Aspdh Aspartate dehydrogenase domain-containing protein, Rattus norvegicus

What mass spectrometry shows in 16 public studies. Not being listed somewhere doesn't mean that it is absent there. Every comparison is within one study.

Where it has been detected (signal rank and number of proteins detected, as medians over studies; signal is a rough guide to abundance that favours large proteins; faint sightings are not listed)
- liver | no. 370 of 2900 (10 studies, middle half 290 to 420)
- primary hepatocytes | no. 390 of 2200 (1 study)
- kidney | no. 670 of 4000 (6 studies, 480 to 1000)
- kidney tubules | no. 870 of 5900 (1 study)
- glomerulus | no. 2000 of 6200 (1 study)
- urine | no. 1200 of 1900 (1 study)

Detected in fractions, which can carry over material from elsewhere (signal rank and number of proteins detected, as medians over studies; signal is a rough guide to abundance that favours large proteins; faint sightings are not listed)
- primary hepatocytes, culture medium | no. 190 of 720 (1 study)
- juxtamedullary renal cortex, depleted of abundant proteins | no. 420 of 1500 (1 study)
- outer renal cortex, depleted of abundant proteins | no. 430 of 1500 (1 study)
- liver, microsomes | no. 1400 of 5400 (1 study)

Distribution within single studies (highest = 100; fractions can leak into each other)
- kidney 100

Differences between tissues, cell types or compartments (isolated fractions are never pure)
- Rattus norvegicus; brain vs liver: quantified only in liver (n=3)
- Rattus norvegicus; kidney vs lung: 18× higher (n=8, technical repeats)
- Rattus norvegicus; kidney vs liver: 2.3× lower (n=3)
- Rattus norvegicus; tubules vs glomeruli, after ex vivo perifusion: 4.2× higher (n=3)
- Rattus norvegicus; liver vs brain: 17× higher (n=8, technical repeats)
- Rattus norvegicus; lung vs kidney: quantified only in kidney (n=4)
- Rattus norvegicus; testis vs liver, both fresh frozen: 40× lower (n=4)
- Rattus norvegicus; testis vs kidney: quantified only in kidney (n=4)
- Rattus norvegicus; testis vs liver: quantified only in liver (n=3)